**Proteome of engineered Saccharomyces cerevisiae expressing plant cytochrome P450 enzymes (1 to 205 of 616)**

Baker's yeast strains were engineered to carry Arabidopsis thaliana brassinosteroid-pathway cytochrome P450 enzymes (CYPs) and other sterol-pathway enzymes, a plant P450 reductase, and in some strains the Arabidopsis membrane steroid-binding protein MSBP1. MSBP1 has been thought to help plant CYPs by aiding their interaction with the reductase. This study found instead that it boosts CYP activity without needing that interaction, by reorganizing the ER, mitochondria and vacuoles. Whole-cell proteins were separated on a gel, bands above about 15 kDa were digested with trypsin, and the peptides were labelled with isobaric tags. The strains are combined here into one profile of what the engineered cells contain.

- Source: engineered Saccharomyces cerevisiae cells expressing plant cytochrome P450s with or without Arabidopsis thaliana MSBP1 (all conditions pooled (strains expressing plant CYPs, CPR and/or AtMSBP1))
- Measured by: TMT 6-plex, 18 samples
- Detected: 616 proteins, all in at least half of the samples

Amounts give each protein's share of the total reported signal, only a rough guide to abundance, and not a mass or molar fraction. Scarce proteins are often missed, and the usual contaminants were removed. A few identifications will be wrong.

| rank | symbol | amount (%) |
| --- | --- | --- |
| 1 | PGK1 | 7.9 |
| 2 | TDH3 | 7.5 |
| 3 | ENO2 | 5.5 |
| 4 | CDC19 | 4.1 |
| 5 | ADH1 | 4.1 |
| 6 | SSA1 | 3.3 |
| 7 | HSC82 | 2.5 |
| 8 | PDC1 | 2.4 |
| 9 | TEF1 | 2.3 |
| 10 | MET6 | 2.1 |
| 11 | ENO1 | 2 |
| 12 | TPI1 | 1.7 |
| 13 | SAH1 | 1.5 |
| 14 | INO1 | 1.3 |
| 15 | SAM2 | 1.1 |
| 16 | FBA1 | 1 |
| 17 | PGI1 | 0.95 |
| 18 | GPM1 | 0.9 |
| 19 | ERG13 | 0.8 |
| 20 | EFT1 | 0.78 |
| 21 | BMH1 | 0.78 |
| 22 | AHP1 | 0.76 |
| 23 | SHM2 | 0.75 |
| 24 | HSP60 | 0.72 |
| 25 | HSP104 | 0.67 |
| 26 | RPS18B/RPS18A | 0.67 |
| 27 | SSC1 | 0.67 |
| 28 | TAL1 | 0.63 |
| 29 | PHB1 | 0.63 |
| 30 | ACT1 | 0.62 |
| 31 | SSB1 | 0.6 |
| 32 | HSP26 | 0.6 |
| 33 | GND1 | 0.57 |
| 34 | ARG1 | 0.55 |
| 35 | MET17 | 0.54 |
| 36 | TIF1 | 0.54 |
| 37 | RPL31B | 0.5 |
| 38 | RPS16B/RPS16A | 0.46 |
| 39 | ALD6 | 0.46 |
| 40 | ADE17 | 0.44 |
| 41 | RPL13A/RPL13B | 0.42 |
| 42 | RPS4B/RPS4A | 0.42 |
| 43 | PMA1/PMA2 | 0.41 |
| 44 | OYE2 | 0.41 |
| 45 | ERG12 | 0.4 |
| 46 | STI1 | 0.39 |
| 47 | RPS9B | 0.38 |
| 48 | RPS1B | 0.36 |
| 49 | RPL2B/RPL2A | 0.36 |
| 50 | GDH1 | 0.35 |
| 51 | ERG20 | 0.35 |
| 52 | TKL1 | 0.35 |
| 53 | ATP1 | 0.34 |
| 54 | LEU4/LEU9 | 0.34 |
| 55 | SSA2 | 0.34 |
| 56 | HXK1 | 0.34 |
| 57 | RPL10 | 0.33 |
| 58 | PHB2 | 0.32 |
| 59 | SSE1 | 0.32 |
| 60 | BAT1 | 0.31 |
| 61 | RPS3 | 0.31 |
| 62 | YEF3 | 0.31 |
| 63 | RPL6B | 0.31 |
| 64 | RPL11B/RPL11A | 0.3 |
| 65 | RPL38 | 0.29 |
| 66 | RPS6B/RPS6A | 0.28 |
| 67 | RPS2 | 0.28 |
| 68 | ILV5 | 0.27 |
| 69 | POR1 | 0.27 |
| 70 | GPP1/GPP2 | 0.27 |
| 71 | RPL20B/RPL20A | 0.27 |
| 72 | RPS14B | 0.27 |
| 73 | VMA1 | 0.27 |
| 74 | RPS24B/RPS24A | 0.26 |
| 75 | RPL18B/RPL18A | 0.26 |
| 76 | RPL8B/RPL8A | 0.26 |
| 77 | SOD1 | 0.26 |
| 78 | RPL7A | 0.25 |
| 79 | PRB1 | 0.25 |
| 80 | IPP1 | 0.24 |
| 81 | RPL3 | 0.23 |
| 82 | TDH1 | 0.23 |
| 83 | CYS4 | 0.23 |
| 84 | RPL14A/RPL14B | 0.23 |
| 85 | RPL26A | 0.22 |
| 86 | ERG10 | 0.22 |
| 87 | ADE6 | 0.22 |
| 88 | CIT1 | 0.22 |
| 89 | HOM6 | 0.2 |
| 90 | RPS13 | 0.19 |
| 91 | TSL1 | 0.19 |
| 92 | PSA1 | 0.19 |
| 93 | PGM2 | 0.19 |
| 94 | HIS4 | 0.19 |
| 95 | RPL16B | 0.18 |
| 96 | RPL40B/RPL40A/RPS31/… | 0.18 |
| 97 | CPR1 | 0.18 |
| 98 | YDL124W | 0.18 |
| 99 | GPD1 | 0.18 |
| 100 | ASC1 | 0.17 |
| 101 | TSA1 | 0.17 |
| 102 | CPR6 | 0.17 |
| 103 | LEU1 | 0.17 |
| 104 | PET9 | 0.17 |
| 105 | RPP0 | 0.17 |
| 106 | RPL9A | 0.17 |
| 107 | RPS17B/RPS17A | 0.16 |
| 108 | HOM2 | 0.16 |
| 109 | KAR2 | 0.15 |
| 110 | TY1B-H/TY1B-OR/TY1A-H/… | 0.15 |
| 111 | SEC53 | 0.15 |
| 112 | GRE3 | 0.15 |
| 113 | CDS1 | 0.15 |
| 114 | ADE13 | 0.15 |
| 115 | FAS1 | 0.15 |
| 116 | HHT1 | 0.15 |
| 117 | DPS1 | 0.15 |
| 118 | RPS0B/RPS0A | 0.14 |
| 119 | GSP1 | 0.14 |
| 120 | RPS11B/RPS11A | 0.13 |
| 121 | RNR4 | 0.13 |
| 122 | CYS3 | 0.13 |
| 123 | ADE3 | 0.13 |
| 124 | ZWF1 | 0.13 |
| 125 | HSP78 | 0.13 |
| 126 | NDE1 | 0.12 |
| 127 | YHB1 | 0.12 |
| 128 | TEF4 | 0.12 |
| 129 | RPL21B/RPL21A | 0.12 |
| 130 | RPL34A/RPL34B | 0.12 |
| 131 | MAL12/MAL32 | 0.12 |
| 132 | ADE57 | 0.12 |
| 133 | HSP82 | 0.12 |
| 134 | LYS21 | 0.12 |
| 135 | RPS15 | 0.12 |
| 136 | YRA1 | 0.12 |
| 137 | RPL17A/RPL17B | 0.12 |
| 138 | RPS20 | 0.12 |
| 139 | RPL32 | 0.12 |
| 140 | RPL25 | 0.11 |
| 141 | RPS8B/RPS8A | 0.11 |
| 142 | HXK2 | 0.11 |
| 143 | THR4 | 0.11 |
| 144 | RPL24A | 0.11 |
| 145 | PFK2 | 0.11 |
| 146 | HYP2/ANB1 | 0.11 |
| 147 | RHO1 | 0.11 |
| 148 | IDH1 | 0.11 |
| 149 | FUM1 | 0.11 |
| 150 | RPS23B/RPS23A | 0.11 |
| 151 | HHF1 | 0.11 |
| 152 | TUF1 | 0.1 |
| 153 | SER3 | 0.1 |
| 154 | GUS1 | 0.1 |
| 155 | LYS12 | 0.098 |
| 156 | RPL35B/RPL35A | 0.098 |
| 157 | OLA1 | 0.098 |
| 158 | RPL1B/RPL1A | 0.096 |
| 159 | VMA2 | 0.096 |
| 160 | ASN1 | 0.095 |
| 161 | WTM1 | 0.094 |
| 162 | RPS22B/RPS22A | 0.093 |
| 163 | ADE1 | 0.091 |
| 164 | PIL1 | 0.088 |
| 165 | ARO8 | 0.088 |
| 166 | URA2 | 0.088 |
| 167 | ACO1 | 0.085 |
| 168 | CDC48 | 0.084 |
| 169 | RPS5 | 0.084 |
| 170 | ATP2 | 0.083 |
| 171 | RPL5 | 0.081 |
| 172 | ALA1 | 0.08 |
| 173 | AHA1 | 0.08 |
| 174 | PYC1 | 0.08 |
| 175 | KCC4 | 0.078 |
| 176 | RPS29A | 0.078 |
| 177 | SSA4 | 0.078 |
| 178 | BMH2 | 0.077 |
| 179 | GCV1 | 0.077 |
| 180 | GLK1 | 0.076 |
| 181 | ACC1 | 0.075 |
| 182 | ADH3 | 0.075 |
| 183 | RPL36A/RPL36B | 0.075 |
| 184 | URA1 | 0.074 |
| 185 | YMR226C | 0.072 |
| 186 | HBN1 | 0.072 |
| 187 | RPL4B/RPL4A | 0.072 |
| 188 | DAK1 | 0.071 |
| 189 | PDA1 | 0.071 |
| 190 | SSZ1 | 0.071 |
| 191 | RPS7A | 0.071 |
| 192 | PFK1 | 0.07 |
| 193 | QCR2 | 0.069 |
| 194 | GRE2 | 0.068 |
| 195 | KRS1 | 0.067 |
| 196 | PDI1 | 0.067 |
| 197 | RPL12B/RPL12A | 0.067 |
| 198 | SEC4 | 0.067 |
| 199 | ARF1/ARF2 | 0.066 |
| 200 | YDR341C | 0.065 |
| 201 | RPN9 | 0.065 |
| 202 | FAS2 | 0.064 |
| 203 | APE1 | 0.064 |
| 204 | UGP1 | 0.063 |
| 205 | GLN1 | 0.063 |

Glycolytic and fermentative enzymes such as phosphoglycerate kinase, GAPDH, enolase, pyruvate kinase and alcohol dehydrogenase 1 lead the list, as is typical for yeast. Methionine-cycle enzymes (MET6, SAH1, SAM2) and early mevalonate-pathway enzymes feeding ergosterol synthesis (ERG13, ERG12, ERG20) also rank high. Values are shares of total reporter-ion intensity, not absolute amounts. Proteins smaller than about 15 kDa were largely cut away by the gel step and are under-represented.